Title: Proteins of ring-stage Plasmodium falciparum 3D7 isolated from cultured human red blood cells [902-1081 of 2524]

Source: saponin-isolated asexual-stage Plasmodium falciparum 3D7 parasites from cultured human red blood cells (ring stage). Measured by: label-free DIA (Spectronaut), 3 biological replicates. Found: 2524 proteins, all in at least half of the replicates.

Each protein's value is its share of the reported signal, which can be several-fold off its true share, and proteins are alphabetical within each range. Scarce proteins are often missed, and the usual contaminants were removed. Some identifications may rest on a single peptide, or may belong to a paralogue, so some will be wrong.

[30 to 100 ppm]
Gene,Protein,Matched species
ABCB6,ATP-binding cassette sub-family B member 6,Homo sapiens
ACLY,ATP-citrate synthase,Homo sapiens
ALDH1A1,Aldehyde dehydrogenase 1A1,Homo sapiens
ANXA5,Annexin A5,Homo sapiens
ARF3/ARF1,ADP-ribosylation factor 3,Homo sapiens
ATP2B1,Plasma membrane calcium-transporting ATPase 1,Homo sapiens
ATP2B4,Plasma membrane calcium-transporting ATPase 4,Homo sapiens
CAND1,Cullin-associated NEDD8-dissociated protein 1,Homo sapiens
CAPN5,Calpain-5,Homo sapiens
CBR3,Carbonyl reductase [NADPH] 3,Homo sapiens
CCT6A,T-complex protein 1 subunit zeta,Homo sapiens
CENPF,Centromere protein F,Homo sapiens
CLNS1A,Methylosome subunit pICln,Homo sapiens
COPS8,COP9 signalosome complex subunit 8,Homo sapiens
DAAM1,Disheveled-associated activator of morphogenesis 1,Homo sapiens
DNAJB2,DnaJ homolog subfamily B member 2,Homo sapiens
DNM2,Dynamin-2,Homo sapiens
ERP44,Endoplasmic reticulum resident protein 44,Homo sapiens
F11R,Junctional adhesion molecule A,Homo sapiens
GSTP1,Glutathione S-transferase P,Homo sapiens
HPRT1,Hypoxanthine-guanine phosphoribosyltransferase,Homo sapiens
HSP90AB1,Heat shock protein HSP 90-beta,Homo sapiens
ICAM4,Intercellular adhesion molecule 4,Homo sapiens
KIAA1549L,UPF0606 protein KIAA1549L,Homo sapiens
MPDU1,Mannose-P-dolichol utilization defect 1 protein,Homo sapiens
OLA1,Obg-like ATPase 1,Homo sapiens
PDCD6,Programmed cell death protein 6,Homo sapiens
PEBP1,Phosphatidylethanolamine-binding protein 1,Homo sapiens
PF3D7_0203100,"protein kinase, putative",Plasmodium falciparum
PF3D7_0204900,"2-methoxy-6-polyprenyl-1,4-benzoquinol methylase, mitochondrial, putative",Plasmodium falciparum
PF3D7_0207400,serine repeat antigen 7,Plasmodium falciparum
PF3D7_0208800,"conserved Plasmodium protein, unknown function",Plasmodium falciparum
PF3D7_0212100,"conserved Plasmodium protein, unknown function",Plasmodium falciparum
PF3D7_0212500,"conserved Plasmodium protein, unknown function",Plasmodium falciparum
PF3D7_0214900,rhoptry neck protein 6,Plasmodium falciparum
PF3D7_0302500,cytoadherence linked asexual protein 3.1,Plasmodium falciparum
PF3D7_0308700,"conserved protein, unknown function",Plasmodium falciparum
PF3D7_0310300,"phosphoglycerate mutase, putative",Plasmodium falciparum
PF3D7_0320300,T-complex protein 1 subunit epsilon,Plasmodium falciparum
PF3D7_0405400,"pre-mRNA-processing-splicing factor 8, putative",Plasmodium falciparum
PF3D7_0407200,"peptidyl-tRNA hydrolase 2, putative",Plasmodium falciparum
PF3D7_0420300,"AP2 domain transcription factor, putative",Plasmodium falciparum
PF3D7_0420400,ribosome-recycling factor,Plasmodium falciparum
PF3D7_0422100,"transmembrane emp24 domain-containing protein, putative",Plasmodium falciparum
PF3D7_0422600,"conserved Plasmodium protein, unknown function",Plasmodium falciparum
PF3D7_0507700,"nuclear protein localization protein 4, putative",Plasmodium falciparum
PF3D7_0524600,"50S ribosomal protein L12, apicoplast, putative",Plasmodium falciparum
PF3D7_0527000,"DNA replication licensing factor MCM3, putative",Plasmodium falciparum
PF3D7_0601900,"conserved Plasmodium protein, unknown function",Plasmodium falciparum
PF3D7_0603500,cation/H+ antiporter,Plasmodium falciparum
PF3D7_0613700,"syntaxin-binding protein, putative",Plasmodium falciparum
PF3D7_0617100,"AP-2 complex subunit alpha, putative",Plasmodium falciparum
PF3D7_0620100,"ATP synthase-associated protein, putative",Plasmodium falciparum
PF3D7_0621900,"signal recognition particle subunit SRP68, putative",Plasmodium falciparum
PF3D7_0623100,"nuclear polyadenylated RNA-binding protein NAB2, putative",Plasmodium falciparum
PF3D7_0623600,"transcription or splicing factor-like protein, putative",Plasmodium falciparum
PF3D7_0625400,"conserved Plasmodium protein, unknown function",Plasmodium falciparum
PF3D7_0626700,,Plasmodium falciparum
PF3D7_0704600,E3 ubiquitin-protein ligase,Plasmodium falciparum
PF3D7_0705400,DNA replication licensing factor MCM7,Plasmodium falciparum
PF3D7_0706000,"importin-7, putative",Plasmodium falciparum
PF3D7_0711300,"conserved Plasmodium protein, unknown function",Plasmodium falciparum
PF3D7_0718500,"prefoldin subunit 3, putative",Plasmodium falciparum
PF3D7_0721100,"conserved protein, unknown function",Plasmodium falciparum
PF3D7_0729000,signal recognition particle subunit SRP9,Plasmodium falciparum
PF3D7_0730900,EMP1-trafficking protein,Plasmodium falciparum
PF3D7_0807000,"YEATS domain-containing protein, putative",Plasmodium falciparum
PF3D7_0810800,hydroxymethyldihydropterin pyrophosphokinase-dihydropteroate synthase,Plasmodium falciparum
PF3D7_0811400,"conserved protein, unknown function",Plasmodium falciparum
PF3D7_0815800,"vacuolar protein sorting-associated protein 9, putative",Plasmodium falciparum
PF3D7_0819000,"conserved Plasmodium protein, unknown function",Plasmodium falciparum
PF3D7_0820500,"protein transport protein YIF1, putative",Plasmodium falciparum
PF3D7_0903400,"ATP-dependent RNA helicase DDX60, putative",Plasmodium falciparum
PF3D7_0905100,"nucleoporin NUP221, putative",Plasmodium falciparum
PF3D7_0909300,apoptosis-related protein,Plasmodium falciparum
PF3D7_0909400,"exoribonuclease, putative",Plasmodium falciparum
PF3D7_0916800,"conserved Plasmodium protein, unknown function",Plasmodium falciparum
PF3D7_0921000,"ubiquitin-conjugating enzyme E2, putative",Plasmodium falciparum
PF3D7_0927100,"conserved protein, unknown function",Plasmodium falciparum
PF3D7_0931100,"nucleolar protein Nop52, putative",Plasmodium falciparum
PF3D7_1002100,EMP1-trafficking protein,Plasmodium falciparum
PF3D7_1003100,"conserved protein, unknown function",Plasmodium falciparum
PF3D7_1007200,"rho GTPase-activating protein, putative",Plasmodium falciparum
PF3D7_1008800,"nucleolar protein 5, putative",Plasmodium falciparum
PF3D7_1009400,"zinc finger protein, putative",Plasmodium falciparum
PF3D7_1011200,"BET1-like protein, putative, unspecified product",Plasmodium falciparum
PF3D7_1012600,GMP synthase,Plasmodium falciparum
PF3D7_1012700,"NLI interacting factor-like phosphatase, putative",Plasmodium falciparum
PF3D7_1014900,"conserved Plasmodium protein, unknown function",Plasmodium falciparum
PF3D7_1017900,"26S proteasome regulatory subunit p55, putative",Plasmodium falciparum
PF3D7_1019000,"eukaryotic translation initiation factor subunit eIF2A, putative",Plasmodium falciparum
PF3D7_1019400,"60S ribosomal protein L30e, putative",Plasmodium falciparum
PF3D7_1027700,centrin-3,Plasmodium falciparum
PF3D7_1028300,"rRNA-processing protein EBP2, putative",Plasmodium falciparum
PF3D7_1031200,MORN repeat-containing protein 1,Plasmodium falciparum
PF3D7_1037100,pyruvate kinase 2,Plasmodium falciparum
PF3D7_1102500,"Plasmodium exported protein (PHISTb), unknown function",Plasmodium falciparum
PF3D7_1104000,phenylalanine--tRNA ligase beta subunit,Plasmodium falciparum
PF3D7_1107800,"AP2 domain transcription factor, putative",Plasmodium falciparum
PF3D7_1108500,"succinyl-CoA synthetase alpha subunit, putative",Plasmodium falciparum
PF3D7_1110400,"RNA-binding protein, putative",Plasmodium falciparum
PF3D7_1113100,protein tyrosine phosphatase,Plasmodium falciparum
PF3D7_1113400,"ubiquitin domain-containing protein DSK2, putative",Plasmodium falciparum
PF3D7_1115400,cysteine proteinase falcipain 3,Plasmodium falciparum
PF3D7_1119200,"conserved protein, unknown function",Plasmodium falciparum
PF3D7_1119300,"splicing factor U2AF small subunit, putative",Plasmodium falciparum
PF3D7_1119700,"conserved Plasmodium protein, unknown function",Plasmodium falciparum
PF3D7_1125800,"kelch domain-containing protein, putative",Plasmodium falciparum
PF3D7_1127500,"protein disulfide-isomerase, putative",Plasmodium falciparum
PF3D7_1133300,"LEM3/CDC50 family protein, putative",Plasmodium falciparum
PF3D7_1136800,"DnaJ protein, putative",Plasmodium falciparum
PF3D7_1138700,"conserved Plasmodium protein, unknown function",Plasmodium falciparum
PF3D7_1140400,"conserved Plasmodium protein, unknown function",Plasmodium falciparum
PF3D7_1142100,"conserved Plasmodium protein, unknown function",Plasmodium falciparum
PF3D7_1146200,"conserved Plasmodium protein, unknown function",Plasmodium falciparum
PF3D7_1212100,"peripheral plastid protein 1, putative",Plasmodium falciparum
PF3D7_1223200,"nucleus export protein BRR6, putative",Plasmodium falciparum
PF3D7_1226900,parasitophorous vacuolar protein 2,Plasmodium falciparum
PF3D7_1232200,"dihydrolipoyl dehydrogenase, mitochondrial",Plasmodium falciparum
PF3D7_1234900,"conserved Plasmodium protein, unknown function",Plasmodium falciparum
PF3D7_1235300,"CCR4-NOT transcription complex subunit 4, putative",Plasmodium falciparum
PF3D7_1235900,"pre-mRNA-splicing factor SYF1, putative",Plasmodium falciparum
PF3D7_1236100,clustered-asparagine-rich protein,Plasmodium falciparum
PF3D7_1237900,"conserved Plasmodium protein, unknown function",Plasmodium falciparum
PF3D7_1243600,"translation initiation factor SUI1, putative",Plasmodium falciparum
PF3D7_1249100,"conserved protein, unknown function",Plasmodium falciparum
PF3D7_1306200,"conserved protein, unknown function",Plasmodium falciparum
PF3D7_1308200,carbamoyl phosphate synthetase,Plasmodium falciparum
PF3D7_1309100,"60S ribosomal protein L24, putative",Plasmodium falciparum
PF3D7_1312500,"conserved Plasmodium protein, unknown function",Plasmodium falciparum
PF3D7_1312600,"2-oxoisovalerate dehydrogenase subunit alpha, mitochondrial, putative",Plasmodium falciparum
PF3D7_1315000,"conserved Plasmodium protein, unknown function",Plasmodium falciparum
PF3D7_1317800,40S ribosomal protein S19,Plasmodium falciparum
PF3D7_1317900,"nucleolar complex protein 4, putative",Plasmodium falciparum
PF3D7_1322000,"nucleoside-diphosphatase, putative",Plasmodium falciparum
PF3D7_1324400,"PRELI domain-containing protein, putative",Plasmodium falciparum
PF3D7_1328100,"proteasome subunit beta type-7, putative",Plasmodium falciparum
PF3D7_1330800,"RNA-binding protein, putative",Plasmodium falciparum
PF3D7_1332800,"eukaryotic translation initiation factor 6, putative",Plasmodium falciparum
PF3D7_1343900,"U4/U6 small nuclear ribonucleoprotein PRP4, putative",Plasmodium falciparum
PF3D7_1349200,"glutamate--tRNA ligase, putative",Plasmodium falciparum
PF3D7_1368600,"mitochondrial import inner membrane translocase subunit TIM9, putative",Plasmodium falciparum
PF3D7_1404900,"conserved Plasmodium protein, unknown function",Plasmodium falciparum
PF3D7_1409800,"CUGBP Elav-like family member 2, putative",Plasmodium falciparum
PF3D7_1414400,serine/threonine protein phosphatase PP1,Plasmodium falciparum
PF3D7_1417200,"NOT family protein, putative",Plasmodium falciparum
PF3D7_1418000,"ubiquitin fusion degradation protein 1, putative",Plasmodium falciparum
PF3D7_1431600,succinyl-CoA ligase,Plasmodium falciparum
PF3D7_1432100,"voltage-dependent anion-selective channel protein, putative",Plasmodium falciparum
PF3D7_1436000,glucose-6-phosphate isomerase,Plasmodium falciparum
PF3D7_1439400,"cytochrome b-c1 complex subunit Rieske, putative",Plasmodium falciparum
PF3D7_1443100,"conserved Plasmodium protein, unknown function",Plasmodium falciparum
PF3D7_1445100,"histidine--tRNA ligase, putative",Plasmodium falciparum
PF3D7_1445200,"ATP-dependent RNA helicase MAK5, putative",Plasmodium falciparum
PF3D7_1446500,"nucleoporin NUP313, putative",Plasmodium falciparum
PF3D7_1446900,"glutaminyl-peptide cyclotransferase, putative",Plasmodium falciparum
PF3D7_1447700,"conserved protein, unknown function",Plasmodium falciparum
PF3D7_1450100,signal recognition particle subunit SRP54,Plasmodium falciparum
PF3D7_1451500,"pre-mRNA-splicing factor CWF18, putative",Plasmodium falciparum
PF3D7_1453800,glucose-6-phosphate dehydrogenase-6-phosphogluconolactonase,Plasmodium falciparum
PF3D7_1457200,thioredoxin 1,Plasmodium falciparum
PF3D7_1465000,"cytochrome c oxidase subunit ApiCOX25, putative",Plasmodium falciparum
PF3D7_1469900,protein MGET,Plasmodium falciparum
PF3D7_1470900,"proteasome subunit beta type-2, putative",Plasmodium falciparum
PF3D7_1472000,"pre-mRNA-splicing factor ISY1, putative",Plasmodium falciparum
PLSCR4,Phospholipid scramblase 4,Homo sapiens
PPP2CB/PPP2CA,Serine/threonine-protein phosphatase 2A catalytic subunit beta isoform,Homo sapiens
PSMB2,Proteasome subunit beta type-2,Homo sapiens
PSMC1,26S proteasome regulatory subunit 4,Homo sapiens
PSMC3,26S proteasome regulatory subunit 6A,Homo sapiens
PSMD5,26S proteasome non-ATPase regulatory subunit 5,Homo sapiens
PSMD8,26S proteasome non-ATPase regulatory subunit 8,Homo sapiens
PSME1,Proteasome activator complex subunit 1,Homo sapiens
RAB1A,Ras-related protein Rab-1A,Homo sapiens
SH3BGRL2,SH3 domain-binding glutamic acid-rich-like protein 2,Homo sapiens
SLC43A3,Equilibrative nucleobase transporter 1,Homo sapiens
TGFB2,Transforming growth factor beta-2 proprotein,Homo sapiens
USP5,Ubiquitin carboxyl-terminal hydrolase 5,Homo sapiens
VCL,Vinculin,Homo sapiens
YWHAG,14-3-3 protein gamma,Homo sapiens